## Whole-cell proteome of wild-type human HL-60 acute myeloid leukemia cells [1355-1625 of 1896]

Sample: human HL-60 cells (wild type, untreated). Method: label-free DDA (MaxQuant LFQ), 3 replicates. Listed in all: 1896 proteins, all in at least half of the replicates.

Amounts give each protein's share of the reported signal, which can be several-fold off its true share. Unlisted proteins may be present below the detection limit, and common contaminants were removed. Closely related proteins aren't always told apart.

| Gene | Description | Amount (ppm) | Found in |
| --- | --- | --- | --- |
| HSPBP1 | Hsp70-binding protein 1 | 51 | 3/3 |
| LASP1 | LIM and SH3 domain protein 1 | 51 | 3/3 |
| GNB2/GNB4 | Guanine nucleotide-binding protein G(I)/G(S)/G(T) subunit beta-2 | 51 | 3/3 |
| FTSJ3 | pre-rRNA 2'-O-ribose RNA methyltransferase FTSJ3 | 51 | 3/3 |
| RER1 | Protein RER1 | 51 | 3/3 |
| UCK2 | Uridine-cytidine kinase 2 | 51 | 3/3 |
| IDI1 | Isopentenyl-diphosphate Delta-isomerase 1 | 51 | 3/3 |
| ECHS1 | Enoyl-CoA hydratase, mitochondrial | 51 | 3/3 |
| RAB32 | Ras-related protein Rab-32 | 51 | 3/3 |
| BTK | Tyrosine-protein kinase BTK | 51 | 3/3 |
| STUB1 | E3 ubiquitin-protein ligase CHIP | 51 | 3/3 |
| EIF4B | Eukaryotic translation initiation factor 4B | 51 | 2/3 |
| PLPBP | Pyridoxal phosphate homeostasis protein | 51 | 3/3 |
| IPO8 | Importin-8 | 51 | 3/3 |
| TIAL1 | Nucleolysin TIAR | 50 | 3/3 |
| WDR5 | WD repeat-containing protein 5 | 50 | 3/3 |
| SMARCD2 | SWI/SNF-related matrix-associated actin-dependent regulator of chromatin subfamily D member 2 | 50 | 3/3 |
| VKORC1 | Vitamin K epoxide reductase complex subunit 1 | 50 | 3/3 |
| TIMM9 | Mitochondrial import inner membrane translocase subunit Tim9 | 50 | 3/3 |
| WDR3 | WD repeat-containing protein 3 | 50 | 3/3 |
| RFC2 | Replication factor C subunit 2 | 50 | 3/3 |
| SMARCE1 | SWI/SNF-related matrix-associated actin-dependent regulator of chromatin subfamily E member 1 | 50 | 3/3 |
| PWP2 | Periodic tryptophan protein 2 homolog | 50 | 3/3 |
| COX20 | Cytochrome c oxidase assembly protein COX20, mitochondrial | 50 | 3/3 |
| USP39 | Ubiquitin carboxyl-terminal hydrolase 39 | 50 | 3/3 |
| NTPCR | Cancer-related nucleoside-triphosphatase | 50 | 3/3 |
| OXSR1 | Serine/threonine-protein kinase OSR1 | 50 | 3/3 |
| MRPL44 | Large ribosomal subunit protein mL44 | 50 | 3/3 |
| DR1 | Protein Dr1 | 50 | 3/3 |
| OSBPL8 | Oxysterol-binding protein-related protein 8 | 50 | 3/3 |
| COPG1 | Coatomer subunit gamma-1 | 50 | 3/3 |
| MARCKSL1 | MARCKS-related protein | 50 | 2/3 |
| GET3 | ATPase GET3 | 50 | 3/3 |
| FADS2 | Acyl-CoA 6-desaturase | 49 | 3/3 |
| TSNAX | Translin-associated protein X | 49 | 3/3 |
| ECHDC1 | Ethylmalonyl-CoA decarboxylase | 49 | 3/3 |
| GTF3C5 | General transcription factor 3C polypeptide 5 | 49 | 3/3 |
| SCCPDH | Saccharopine dehydrogenase-like oxidoreductase | 49 | 3/3 |
| NUP98 | Nuclear pore complex protein Nup98-Nup96 | 49 | 3/3 |
| EMC1 | ER membrane protein complex subunit 1 | 49 | 3/3 |
| GIGYF2 | GRB10-interacting GYF protein 2 | 49 | 3/3 |
| PPID | Peptidyl-prolyl cis-trans isomerase D | 49 | 3/3 |
| TRMT10C | tRNA methyltransferase 10 homolog C | 48 | 3/3 |
| LIG3 | DNA ligase 3 | 48 | 3/3 |
| NSDHL | Sterol-4-alpha-carboxylate 3-dehydrogenase, decarboxylating | 48 | 3/3 |
| FAM120A | Constitutive coactivator of PPAR-gamma-like protein 1 | 48 | 3/3 |
| DDI2 | Protein DDI1 homolog 2 | 48 | 3/3 |
| IMPDH1 | Inosine-5'-monophosphate dehydrogenase 1 | 48 | 3/3 |
| UTP4 | U3 small nucleolar RNA-associated protein 4 homolog | 48 | 3/3 |
| TESC | Calcineurin B homologous protein 3 | 48 | 3/3 |
| SPTLC1 | Serine palmitoyltransferase 1 | 48 | 3/3 |
| CPNE3 | Copine-3 | 48 | 3/3 |
| FUBP3 | Far upstream element-binding protein 3 | 47 | 3/3 |
| DOK3 | Docking protein 3 | 47 | 3/3 |
| CBX5 | Chromobox protein homolog 5 | 47 | 2/3 |
| DNAJC3 | DnaJ homolog subfamily C member 3 | 47 | 3/3 |
| DPY30 | Protein dpy-30 homolog | 47 | 2/3 |
| DENR | Density-regulated protein | 47 | 3/3 |
| UBE2I | SUMO-conjugating enzyme UBC9 | 47 | 3/3 |
| MIA3 | Transport and Golgi organization protein 1 homolog | 47 | 3/3 |
| AP3D1 | AP-3 complex subunit delta-1 | 47 | 3/3 |
| HLA-C | HLA class I histocompatibility antigen, C alpha chain | 47 | 2/3 |
| HDGFL2 | Hepatoma-derived growth factor-related protein 2 | 47 | 3/3 |
| TRAPPC3 | Trafficking protein particle complex subunit 3 | 47 | 3/3 |
| RAP1GDS1 | Rap1 GTPase-GDP dissociation stimulator 1 | 47 | 3/3 |
| SWAP70 | Switch-associated protein 70 | 47 | 3/3 |
| DHODH | Dihydroorotate dehydrogenase (quinone), mitochondrial | 47 | 3/3 |
| OGDH | 2-oxoglutarate dehydrogenase complex component E1 | 47 | 3/3 |
| TBCD | Tubulin-specific chaperone D | 47 | 3/3 |
| NUP62 | Nuclear pore glycoprotein p62 | 47 | 3/3 |
| PRPF31 | U4/U6 small nuclear ribonucleoprotein Prp31 | 47 | 2/3 |
| RBM4 | RNA-binding protein 4 | 46 | 3/3 |
| LSM3 | U6 snRNA-associated Sm-like protein LSm3 | 46 | 3/3 |
| CLPX | ATP-dependent clpX-like chaperone, mitochondrial | 46 | 3/3 |
| SLC25A13 | Electrogenic aspartate/glutamate antiporter SLC25A13, mitochondrial | 46 | 3/3 |
| BMS1 | Ribosome biogenesis protein BMS1 homolog | 46 | 3/3 |
| PTPN7 | Tyrosine-protein phosphatase non-receptor type 7 | 46 | 3/3 |
| CKB | Creatine kinase B-type | 46 | 3/3 |
| TRIP6 | Thyroid receptor-interacting protein 6 | 46 | 3/3 |
| ABCB7 | Iron-sulfur clusters transporter ABCB7, mitochondrial | 46 | 3/3 |
| EXOSC7 | Exosome complex component RRP42 | 46 | 3/3 |
| HP1BP3 | Heterochromatin protein 1-binding protein 3 | 46 | 3/3 |
| MZB1 | Marginal zone B- and B1-cell-specific protein | 45 | 2/3 |
| IFT25 | Intraflagellar transport protein 25 homolog | 45 | 3/3 |
| BCAP31 | B-cell receptor-associated protein 31 | 45 | 3/3 |
| SF3B4 | Splicing factor 3B subunit 4 | 45 | 3/3 |
| MBOAT7 | Membrane-bound acylglycerophosphatidylinositol O-acyltransferase MBOAT7 | 45 | 3/3 |
| TOMM6 | Mitochondrial import receptor subunit TOM6 homolog | 45 | 3/3 |
| CEBPZ | CCAAT/enhancer-binding protein zeta | 45 | 3/3 |
| APPL1 | DCC-interacting protein 13-alpha | 45 | 3/3 |
| CDV3 | Protein CDV3 homolog | 45 | 3/3 |
| EBNA1BP2 | Probable rRNA-processing protein EBP2 | 45 | 3/3 |
| FLNC | Filamin-C | 45 | 3/3 |
| UCHL3 | Ubiquitin carboxyl-terminal hydrolase isozyme L3 | 44 | 3/3 |
| RNPS1 | RNA-binding protein with serine-rich domain 1 | 44 | 3/3 |
| RTCA | RNA 3'-terminal phosphate cyclase | 44 | 3/3 |
| WDR46 | WD repeat-containing protein 46 | 44 | 3/3 |
| COPS8 | COP9 signalosome complex subunit 8 | 44 | 2/3 |
| RECQL | ATP-dependent DNA helicase Q1 | 44 | 3/3 |
| PREB | Guanine nucleotide-exchange factor SEC12 | 44 | 3/3 |
| POLDIP2 | Polymerase delta-interacting protein 2 | 44 | 3/3 |
| GET4 | Golgi to ER traffic protein 4 homolog | 44 | 3/3 |
| METAP2 | Methionine aminopeptidase 2 | 44 | 3/3 |
| EXOSC4 | Exosome complex component RRP41 | 44 | 3/3 |
| ELAC2 | Zinc phosphodiesterase ELAC protein 2 | 44 | 3/3 |
| DNAJB1 | DnaJ homolog subfamily B member 1 | 44 | 3/3 |
| MRPL37 | Large ribosomal subunit protein mL37 | 43 | 3/3 |
| MESD | LRP chaperone MESD | 43 | 3/3 |
| CST7 | Cystatin-F | 43 | 2/3 |
| SRSF11 | Serine/arginine-rich splicing factor 11 | 43 | 3/3 |
| LRPAP1 | Alpha-2-macroglobulin receptor-associated protein | 43 | 3/3 |
| DPM1 | Dolichol-phosphate mannosyltransferase subunit 1 | 43 | 3/3 |
| EIF3H | Eukaryotic translation initiation factor 3 subunit H | 43 | 3/3 |
| ZNF326 | DBIRD complex subunit ZNF326 | 43 | 3/3 |
| HNRNPH2 | Heterogeneous nuclear ribonucleoprotein H2 | 43 | 3/3 |
| KYAT3 | Kynurenine--oxoglutarate transaminase 3 | 43 | 3/3 |
| CLINT1 | Clathrin interactor 1 | 43 | 3/3 |
| PPP1R8 | Nuclear inhibitor of protein phosphatase 1 | 42 | 2/3 |
| EIF2B3 | Translation initiation factor eIF2B subunit gamma | 42 | 3/3 |
| PDXK | Pyridoxal kinase | 42 | 3/3 |
| DDRGK1 | DDRGK domain-containing protein 1 | 42 | 3/3 |
| TMEM205 | Transmembrane protein 205 | 42 | 3/3 |
| EXOSC6 | Exosome complex component MTR3 | 42 | 3/3 |
| MAP4K4/MINK1 | Mitogen-activated protein kinase kinase kinase kinase 4 | 42 | 2/3 |
| SNX3 | Sorting nexin-3 | 42 | 3/3 |
| CDK11B/CDK11A | Cyclin-dependent kinase 11B | 42 | 3/3 |
| STAG2 | Cohesin subunit SA-2 | 42 | 3/3 |
| MBNL1 | Muscleblind-like protein 1 | 42 | 3/3 |
| TOMM34 | Mitochondrial import receptor subunit TOM34 | 42 | 3/3 |
| FAF1 | FAS-associated factor 1 | 42 | 3/3 |
| CDK5RAP3 | CDK5 regulatory subunit-associated protein 3 | 42 | 2/3 |
| ANAPC7 | Anaphase-promoting complex subunit 7 | 42 | 3/3 |
| DERA | Deoxyribose-phosphate aldolase | 41 | 3/3 |
| NCAPD2 | Condensin complex subunit 1 | 41 | 3/3 |
| LARP7 | La-related protein 7 | 41 | 3/3 |
| HBS1L | HBS1-like protein | 41 | 3/3 |
| DNAJB6 | DnaJ homolog subfamily B member 6 | 41 | 3/3 |
| PSIP1 | PC4 and SFRS1-interacting protein | 41 | 3/3 |
| RBM27 | RNA-binding protein 27 | 41 | 2/3 |
| HYPK | Huntingtin-interacting protein K | 41 | 3/3 |
| CIAO2A | Cytosolic iron-sulfur assembly component 2A | 41 | 3/3 |
| TMED5 | Transmembrane emp24 domain-containing protein 5 | 41 | 2/3 |
| CPSF3 | Cleavage and polyadenylation specificity factor subunit 3 | 41 | 3/3 |
| RRP1B | Ribosomal RNA processing protein 1 homolog B | 40 | 3/3 |
| CUL2 | Cullin-2 | 40 | 3/3 |
| UAP1 | UDP-N-acetylhexosamine pyrophosphorylase | 40 | 3/3 |
| NLN | Neurolysin, mitochondrial | 40 | 3/3 |
| WIPF1 | WAS/WASL-interacting protein family member 1 | 40 | 3/3 |
| CCNA2 | Cyclin-A2 | 40 | 2/3 |
| HMBS | Porphobilinogen deaminase | 40 | 3/3 |
| DNTTIP2 | Deoxynucleotidyltransferase terminal-interacting protein 2 | 40 | 3/3 |
| HGH1 | Protein HGH1 homolog | 40 | 3/3 |
| MYH10 | Myosin-10 | 40 | 3/3 |
| DDX41 | Probable ATP-dependent RNA helicase DDX41 | 40 | 3/3 |
| LSM8 | U6 snRNA-associated Sm-like protein LSm8 | 40 | 3/3 |
| MTIF2 | Translation initiation factor IF-2, mitochondrial | 40 | 3/3 |
| MAD2L1 | Mitotic spindle assembly checkpoint protein MAD2A | 40 | 3/3 |
| QKI | KH domain-containing RNA-binding protein QKI | 40 | 3/3 |
| CHERP | Calcium homeostasis endoplasmic reticulum protein | 39 | 3/3 |
| GPD1L | Glycerol-3-phosphate dehydrogenase 1-like protein | 39 | 3/3 |
| YME1L1 | ATP-dependent zinc metalloprotease YME1L1 | 39 | 3/3 |
| CHMP5 | Charged multivesicular body protein 5 | 39 | 3/3 |
| PPM1F | Protein phosphatase 1F | 39 | 3/3 |
| CBFB | Core-binding factor subunit beta | 39 | 3/3 |
| DYSF | Dysferlin | 39 | 2/3 |
| CLPB | Mitochondrial disaggregase | 39 | 3/3 |
| MTX1 | Metaxin-1 | 39 | 3/3 |
| HM13 | Signal peptide peptidase | 39 | 3/3 |
| PGAM5 | Serine/threonine-protein phosphatase PGAM5, mitochondrial | 38 | 3/3 |
| CARS2 | Probable cysteine--tRNA ligase, mitochondrial | 38 | 3/3 |
| RPS15 | Small ribosomal subunit protein uS19 | 38 | 2/3 |
| AGL | Glycogen debranching enzyme | 38 | 3/3 |
| DUSP23 | Dual specificity protein phosphatase 23 | 38 | 3/3 |
| GAPVD1 | GTPase-activating protein and VPS9 domain-containing protein 1 | 38 | 3/3 |
| CIAO2B | Cytosolic iron-sulfur assembly component 2B | 38 | 2/3 |
| PIN1 | Peptidyl-prolyl cis-trans isomerase NIMA-interacting 1 | 38 | 3/3 |
| PM20D2 | Xaa-Arg dipeptidase | 38 | 3/3 |
| NUP214 | Nuclear pore complex protein Nup214 | 38 | 3/3 |
| RDX | Radixin | 38 | 2/3 |
| TSFM | Elongation factor Ts, mitochondrial | 38 | 2/3 |
| PDAP1 | 28 kDa heat- and acid-stable phosphoprotein | 38 | 2/3 |
| JPT1 | Jupiter microtubule associated homolog 1 | 37 | 3/3 |
| ARHGAP17 | Rho GTPase-activating protein 17 | 37 | 2/3 |
| MRPS9 | Small ribosomal subunit protein uS9m | 37 | 3/3 |
| EXOSC5 | Exosome complex component RRP46 | 37 | 3/3 |
| NOC4L | Nucleolar complex protein 4 homolog | 37 | 3/3 |
| UBE2S | Ubiquitin-conjugating enzyme E2 S | 37 | 3/3 |
| PTDSS1 | Phosphatidylserine synthase 1 | 37 | 3/3 |
| PDE12 | 2',5'-phosphodiesterase 12 | 37 | 3/3 |
| IMPACT | Protein IMPACT | 37 | 3/3 |
| KIF2C | Kinesin-like protein KIF2C | 37 | 3/3 |
| SUPT6H | Transcription elongation factor SPT6 | 37 | 3/3 |
| PHF5A | PHD finger-like domain-containing protein 5A | 37 | 3/3 |
| COX6B1 | Cytochrome c oxidase subunit 6B1 | 37 | 3/3 |
| UFL1 | E3 UFM1-protein ligase 1 | 37 | 3/3 |
| DYNLRB1/DYNLRB2 | Dynein light chain roadblock-type 1 | 37 | 2/3 |
| CTSB | Cathepsin B | 37 | 3/3 |
| SNW1 | SNW domain-containing protein 1 | 36 | 3/3 |
| PSME4 | Proteasome activator complex subunit 4 | 36 | 3/3 |
| DAP3 | Small ribosomal subunit protein mS29 | 36 | 3/3 |
| SLC25A11 | Mitochondrial 2-oxoglutarate/malate carrier protein | 36 | 2/3 |
| COASY | Bifunctional coenzyme A synthase | 36 | 3/3 |
| HPCAL1/HPCA | Hippocalcin-like protein 1 | 36 | 2/3 |
| CUTA | Protein CutA | 36 | 2/3 |
| NOL6 | Nucleolar protein 6 | 36 | 3/3 |
| PEPD | Xaa-Pro dipeptidase | 36 | 3/3 |
| PAM16 | Mitochondrial import inner membrane translocase subunit TIM16 | 36 | 3/3 |
| MRPL22 | Large ribosomal subunit protein uL22m | 36 | 3/3 |
| TRMT2A | tRNA (uracil-5-)-methyltransferase homolog A | 35 | 3/3 |
| CARM1 | Histone-arginine methyltransferase CARM1 | 35 | 3/3 |
| DYNC1I2 | Cytoplasmic dynein 1 intermediate chain 2 | 35 | 3/3 |
| NAA50 | N-alpha-acetyltransferase 50 | 35 | 2/3 |
| SPTA1 | Spectrin alpha chain, erythrocytic 1 | 35 | 3/3 |
| UFD1 | Ubiquitin recognition factor in ER-associated degradation protein 1 | 35 | 3/3 |
| NRAS/KRAS/HRAS | GTPase NRas | 35 | 3/3 |
| EMD | Emerin | 35 | 3/3 |
| SUMO1/SUMO1P1 | Small ubiquitin-related modifier 1 | 35 | 3/3 |
| NUP88 | Nuclear pore complex protein Nup88 | 35 | 3/3 |
| SLC1A4 | Neutral amino acid transporter A | 35 | 3/3 |
| SUCLG2 | Succinate--CoA ligase [GDP-forming] subunit beta, mitochondrial | 35 | 3/3 |
| PPIF | Peptidyl-prolyl cis-trans isomerase F, mitochondrial | 35 | 2/3 |
| RNF20 | E3 ubiquitin-protein ligase BRE1A | 35 | 3/3 |
| FXN | Frataxin, mitochondrial | 35 | 2/3 |
| MTHFD1L | Monofunctional C1-tetrahydrofolate synthase, mitochondrial | 35 | 3/3 |
| TK1 | Thymidine kinase, cytosolic | 35 | 3/3 |
| ARID3A | AT-rich interactive domain-containing protein 3A | 34 | 3/3 |
| OGFOD1 | Prolyl 3-hydroxylase OGFOD1 | 34 | 2/3 |
| AP2M1 | AP-2 complex subunit mu | 34 | 3/3 |
| HSPA14 | Heat shock 70 kDa protein 14 | 34 | 3/3 |
| LYPLAL1 | Lysophospholipase-like protein 1 | 34 | 3/3 |
| YRDC | Threonylcarbamoyl-AMP synthase | 34 | 3/3 |
| ATP6V1G1/ATP6V1G2 | V-type proton ATPase subunit G 1 | 34 | 3/3 |
| MAP1B | Microtubule-associated protein 1B | 34 | 2/3 |
| RHOT2 | Mitochondrial Rho GTPase 2 | 34 | 3/3 |
| STX7 | Syntaxin-7 | 34 | 3/3 |
| COPS7B | COP9 signalosome complex subunit 7b | 34 | 3/3 |
| LRRC40 | Leucine-rich repeat-containing protein 40 | 34 | 3/3 |
| PSMB7 | Proteasome subunit beta type-7 | 34 | 2/3 |
| BAG6 | Large proline-rich protein BAG6 | 34 | 3/3 |
| CCAR1 | Cell division cycle and apoptosis regulator protein 1 | 34 | 3/3 |
| CUL5 | Cullin-5 | 34 | 3/3 |
| ANXA4 | Annexin A4 | 34 | 3/3 |
| RRP9 | U3 small nucleolar RNA-interacting protein 2 | 33 | 3/3 |
| MICOS13 | MICOS complex subunit MIC13 | 33 | 3/3 |
| PYCR1 | Pyrroline-5-carboxylate reductase 1, mitochondrial | 33 | 3/3 |
| ILVBL | 2-hydroxyacyl-CoA lyase 2 | 33 | 2/3 |
| UTP14A | U3 small nucleolar RNA-associated protein 14 homolog A | 33 | 3/3 |
| NXF1 | Nuclear RNA export factor 1 | 33 | 3/3 |
| PPIL1 | Peptidyl-prolyl cis-trans isomerase-like 1 | 33 | 3/3 |
| LZIC | Protein LZIC | 33 | 3/3 |
| PDLIM1 | PDZ and LIM domain protein 1 | 33 | 2/3 |
| SON | Protein SON | 33 | 2/3 |
| BARGIN/SH3BP1 | Bargin | 32 | 3/3 |
| ATP6V0D1 | V-type proton ATPase subunit d 1 | 32 | 3/3 |
| NOC3L | Nucleolar complex protein 3 homolog | 32 | 3/3 |
| ACSM3 | Acyl-coenzyme A synthetase ACSM3, mitochondrial | 32 | 3/3 |
| ADAR | Double-stranded RNA-specific adenosine deaminase | 32 | 3/3 |
| NUP107 | Nuclear pore complex protein Nup107 | 32 | 3/3 |
| CIAPIN1 | Anamorsin | 32 | 3/3 |
| MRPL11 | Large ribosomal subunit protein uL11m | 32 | 3/3 |
| MYO1F | Unconventional myosin-If | 32 | 3/3 |
| MRPS16 | Small ribosomal subunit protein bS16m | 32 | 3/3 |
| MRPS7 | Small ribosomal subunit protein uS7m | 32 | 3/3 |
| HMOX2 | Heme oxygenase 2 | 32 | 2/3 |
| PTGES2 | Prostaglandin E synthase 2 | 32 | 3/3 |
| NCAPG | Condensin complex subunit 3 | 32 | 3/3 |
| TBCE | Tubulin-specific chaperone E | 32 | 3/3 |
| IDH1 | Isocitrate dehydrogenase [NADP] cytoplasmic | 32 | 3/3 |
| SCD | Stearoyl-CoA desaturase | 32 | 2/3 |
| DNAJC11 | DnaJ homolog subfamily C member 11 | 32 | 3/3 |
| UQCRB | Cytochrome b-c1 complex subunit 7 | 32 | 2/3 |